Acad8 – Isobutyryl-CoA dehydrogenase, mitochondrial, Mus musculus (entries 1 to 183 of 366)

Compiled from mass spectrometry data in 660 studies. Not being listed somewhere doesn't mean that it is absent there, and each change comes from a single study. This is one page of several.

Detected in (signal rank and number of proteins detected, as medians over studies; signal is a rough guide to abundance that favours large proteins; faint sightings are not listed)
MIN6 cells | #92 of 8300 (1 study)
brain endothelial cells | #170 of 4300 (5 studies, 130 to 790)
intestinal epithelial cells | #310 of 7300 (1 study)
kidney tubules | #280 of 6100 (2 studies, 210 to 360)
gastric epithelial cells | #260 of 4400 (1 study)
left ventricle | #410 of 4700 (6 studies, 380 to 740)
right ventricle | #430 of 4800 (4 studies, 400 to 760)
hepatocytes | #380 of 3600 (6 studies, 300 to 2300)
left atrium | #510 of 5300 (2 studies, 440 to 580)
right atrium | #530 of 5500 (2 studies, 490 to 580)
kidney | #490 of 4600 (27 studies, middle half 430 to 600)
brown adipose tissue | #470 of 3800 (12 studies, middle half 420 to 550)
Y1 cells | #490 of 3400 (1 study)
stomach | #740 of 7700 (3 studies, 470 to 1600)
type II pneumocytes | #370 of 1600 (1 study)
forebrain | #800 of 7600 (1 study)
muscle-tendon junction | #540 of 3400 (1 study)
heart | #560 of 3400 (35 studies, middle half 460 to 660)
tendon | #580 of 3600 (1 study)
colon epithelium (Mus musculus with Citrobacter rodentium) | #780 of 6300 (1 study)
heart left ventricle | #480 of 2200 (7 studies, 390 to 1200)
liver | #710 of 4800 (91 studies, middle half 560 to 830)
adipose tissue | #840 of 6500 (1 study)
diaphragm | #830 of 6100 (1 study)
skeletal muscle fibers | #460 of 1800 (1 study)
colon epithelial cells | #840 of 5800 (4 studies, 660 to 1200)
ovary | #950 of 6900 (2 studies, 750 to 1100)
quadriceps muscle | #650 of 3100 (3 studies, 66 to 2200)
soleus muscle | #780 of 4200 (7 studies, 270 to 1100)
orthotopic ovarian tumor | #370 of 930 (1 study)
cardiomyocytes | #480 of 1600 (4 studies, 370 to 710)
glomeruli | #1200 of 9700 (1 study)
astrocytes | #1000 of 6800 (2 studies, 450 to 1600)
gastrocnemius muscle | #730 of 3400 (5 studies, 160 to 1500)
heart infarct border zone | #680 of 2900 (1 study)
kidney cortex | #520 of 1700 (1 study)
kidney glomerulus | #1200 of 8800 (1 study)
Purkinje cells | #650 of 2600 (1 study)
extensor digitorum longus muscle | #750 of 3400 (2 studies, 670 to 820)
intestinal crypts | #820 of 4100 (1 study)
alveolar type 2 cells | #810 of 3700 (1 study)
muscle | #800 of 3500 (2 studies, 790 to 800)
pancreas | #940 of 4800 (4 studies, 360 to 1200)
thoracic aorta | #1200 of 7900 (1 study)
γδT17 cells | #1100 of 6100 (1 study)
submandibular gland | #870 of 3900 (1 study)
primary hepatocytes | #1000 of 4900 (2 studies, 700 to 1300)
hepatoma cells | #1400 of 8600 (1 study)
reprogrammed hepatocytes | #910 of 3800 (1 study)
thalamus | #1400 of 8800 (1 study)
B16-F10 cells | #1300 of 7400 (1 study)
skeletal muscle | #890 of 3500 (14 studies, middle half 760 to 970)
glomerulus | #990 of 4200 (5 studies, 740 to 2800)
subcutaneous adipose tissue | #1200 of 6200 (2 studies, 920 to 1600)
cancer-associated fibroblasts | #1200 of 5500 (1 study)
nucleus accumbens | #1200 of 5400 (1 study)
cortical astrocytes | #1400 of 6500 (1 study)
pancreatic islets | #1300 of 5700 (6 studies, 1100 to 3100)
midbrain | #1200 of 5100 (1 study)
NCU10K cells | #1000 of 3600 (1 study)
sublingual gland | #1100 of 3900 (1 study)
podocytes | #1300 of 5500 (2 studies, 1100 to 1400)
microglia | #1300 of 6000 (9 studies, middle half 1100 to 1600)
sperm | #1100 of 4200 (3 studies, 650 to 1200)
gonadal adipose tissue | #1400 of 6400 (1 study)
LLC cells | #1300 of 5500 (1 study)
visceral adipose tissue | #1400 of 6300 (2 studies, 900 to 1900)
gonadal white adipocytes | #1600 of 7600 (1 study)
N9 microglia | #1400 of 6300 (1 study)
mesangial cells | #1100 of 3500 (1 study)
cone photoreceptors | #620 of 1100 (1 study)
prostate | #1000 of 3100 (2 studies, 890 to 1200)
peritoneal macrophages | #1500 of 6800 (1 study)
large intestine | #1600 of 7300 (1 study)
distal colon | #1500 of 6000 (1 study)
tibialis anterior muscle | #850 of 2000 (3 studies, 790 to 970)
corpus callosum | #1400 of 5100 (2 studies, 1200 to 1500)
cardiac outflow tract | #1500 of 6200 (1 study)
retina | #1100 of 3000 (14 studies, middle half 920 to 1500)
calvarial osteoblasts | #1400 of 4800 (1 study)
circle of Willis | #1200 of 4000 (1 study)
dentate gyrus | #1200 of 3800 (2 studies, 510 to 1900)
testis | #1500 of 5500 (8 studies, middle half 1300 to 1600)
lacrimal gland | #760 of 1500 (1 study)
cerebellum | #1300 of 4500 (10 studies, middle half 1200 to 1500)
B16 cells | #1500 of 5600 (1 study)
neural retina | #1600 of 6200 (2 studies, 1500 to 1700)
flexor digitorum brevis muscle | #830 of 1700 (1 study)
proximal colon | #1600 of 5900 (1 study)
splenic red pulp macrophages | #1600 of 6400 (1 study)
spinal cord stem cell cultures | #1800 of 7700 (1 study)
AML12 cells | #1600 of 5800 (2 studies, 1100 to 2200)
muscle stem cells | #1600 of 5900 (2 studies, 1500 to 1800)
small intestine epithelium | #1400 of 4200 (2 studies, 1200 to 1600)
subcutaneous white adipose tissue | #1700 of 6100 (3 studies, 940 to 1800)
aorta | #1400 of 4000 (4 studies, 1300 to 1800)
neural stem cells | #1400 of 4000 (3 studies, 920 to 2200)
IMG microglial cells | #2000 of 7700 (2 studies, 1900 to 2100)
prefrontal cortex | #1700 of 5600 (4 studies, 1100 to 3100)
kidney (Mus musculus with Mouse kidney parvovirus) | #1100 of 2100 (1 study)
glomerular endothelial cells | #1500 of 4000 (1 study)
colon (Mus musculus with Citrobacter rodentium) | #1600 of 4700 (1 study)
sciatic nerve | #1900 of 6400 (5 studies, 970 to 3200)
epididymal white adipose tissue | #1800 of 5500 (4 studies, 1100 to 2000)
lung | #1800 of 5700 (18 studies, middle half 1400 to 2000)
fibroblasts | #1900 of 6400 (2 studies, 1300 to 2500)
NSC-34 cells | #1900 of 6300 (1 study)
dorsal root ganglion | #2200 of 7900 (3 studies, 1800 to 2800)
tenocytes | #1900 of 6200 (1 study)
intestinal organoids | #1800 of 5300 (2 studies)
J774A.1 cells | #1900 of 5900 (1 study)
peritoneal exudate cells | #1700 of 4700 (1 study)
hippocampus | #1600 of 4400 (39 studies, middle half 1400 to 1800)
cultured microglia | #2100 of 7000 (1 study)
primary myoblasts | #1800 of 5000 (2 studies, 1700 to 1900)
olfactory bulb | #1500 of 3600 (3 studies, 1200 to 1800)
macrophages | #1900 of 5500 (2 studies, 1800 to 1900)
intestine | #2200 of 7600 (3 studies, 1300 to 4200)
Paneth cells | #1700 of 4600 (1 study)
cecum | #1700 of 4200 (1 study)
bone marrow-derived macrophages | #2100 of 6200 (7 studies, 1300 to 3000)
lung tumor | #1900 of 5500 (1 study)
inhibitory forebrain neurons | #1600 of 3800 (1 study)
retinal progenitor cells | #1800 of 4700 (1 study)
spinal cord macrophages | #2400 of 8400 (1 study)
cerebral cortex | #2000 of 5600 (12 studies, middle half 1800 to 2400)
Paneth cells (Mus musculus with Salmonella enterica) | #1800 of 4600 (1 study)
striatum | #2100 of 6100 (6 studies, 1300 to 2500)
brain | #2000 of 5400 (37 studies, middle half 1600 to 2200)
activated CD4+ T cells | #1800 of 4600 (2 studies, 1500 to 2200)
mIMCD-3 cells | #1900 of 5100 (2 studies, 1700 to 2200)
cortico-hippocampal neurons | #1700 of 3800 (1 study)
RAW264.7 cells | #2000 of 5300 (3 studies, 1800 to 2300)
hematopoietic progenitor cells | #2300 of 6600 (1 study)
C2C12 myotubes | #1700 of 3800 (3 studies, 1600 to 2200)
pancreatic epithelial cells | #2100 of 5400 (1 study)
preosteoclasts | #2100 of 5600 (1 study)
ileum | #2200 of 6100 (1 study)
ear dermis | #1300 of 2000 (1 study)
EpH4 cells | #1200 of 1800 (1 study)
neuroblastoma tumor | #2700 of 8200 (2 studies, 2200 to 3100)
embryonic fibroblasts | #2400 of 6400 (20 studies, middle half 2000 to 2900)
small intestine | #2300 of 6000 (2 studies, 2100 to 2400)
hypothalamus | #2400 of 6300 (5 studies, 1900 to 2900)
paw skin | #2500 of 6900 (2 studies, 2400 to 2500)
embryonic cerebral cortex | #2300 of 6200 (2 studies, 2000 to 2700)
aortic root | #1500 of 2400 (1 study)
triceps brachii muscle | #1300 of 2000 (1 study)
cortex | #1900 of 4200 (3 studies, 1700 to 2100)
hippocampal neurons | #2600 of 7300 (2 studies, 2100 to 3100)
colon | #1800 of 3400 (11 studies, middle half 1000 to 1900)
lung fibroblasts | #2500 of 7100 (1 study)
cultured hippocampal neurons | #2100 of 4400 (1 study)
bone marrow-derived dendritic cells (Mus musculus with Murine coronavirus) | #1600 of 2600 (1 study)
AML cells | #2300 of 5600 (1 study)
GT1-7 cells | #1900 of 3700 (1 study)
forebrain excitatory neurons | #2100 of 4700 (1 study)
pluripotent stem cells | #2600 of 7000 (1 study)
Hoxb8-derived macrophages | #2100 of 4300 (1 study)
brainstem | #1900 of 3300 (1 study)
3T3-L1 adipocytes | #1800 of 3000 (1 study)
immortalized bone marrow-derived macrophages | #2400 of 5400 (2 studies, 1800 to 3000)
pancreatic cancer organoids | #2400 of 5100 (1 study)
jejunum | #2400 of 5400 (3 studies, 1600 to 2500)
osteoclasts | #1900 of 3400 (1 study)
T cells | #2600 of 6100 (3 studies, 2300 to 2700)
BMA3.1A7 cells | #2500 of 5500 (1 study)
peritoneal mast cells | #2300 of 4700 (1 study)
cortical neurons | #2600 of 6000 (5 studies, 2400 to 3100)
spinal cord | #1900 of 3300 (5 studies, 1300 to 2200)
embryo head | #2900 of 7400 (1 study)
cortical thymic epithelial cells | #1800 of 2900 (1 study)
ventral tegmental area | #1900 of 3200 (1 study)
liver-recruited macrophages | #2300 of 4600 (1 study)
spinal cord neural stem cells | #2500 of 5400 (1 study)
KP-1 cells | #2100 of 3600 (1 study)
C2C12 cells | #2700 of 6100 (2 studies, 2600 to 2800)
hippocampal CA pyramidal cell layer | #2100 of 3800 (1 study)
NIH-3T3 cells | #2600 of 5800 (4 studies, 1300 to 2800)
lung neutrophils | #2100 of 3800 (1 study)
bone marrow-derived dendritic cells | #1900 of 2900 (2 studies, 1500 to 2200)
mixed forebrain culture | #2000 of 3300 (1 study)
skin fibroblasts | #2600 of 5400 (1 study)